## GET3 ArsA/GET3 Anion-transporting ATPase-like domain-containing protein in Felis catus

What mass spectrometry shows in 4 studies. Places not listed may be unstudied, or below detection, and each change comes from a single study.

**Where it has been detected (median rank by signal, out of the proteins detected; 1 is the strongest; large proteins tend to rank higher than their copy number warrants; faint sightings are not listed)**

- renal medulla: #780 of 2400 (1 study)
- oocytes: #970 of 3200 (1 study)
- skeletal muscle: #850 of 2100 (1 study)
- renal cortex: #1000 of 2600 (1 study)
- brain: #830 of 1300 (1 study)
- connective tissue: #1100 of 1800 (1 study)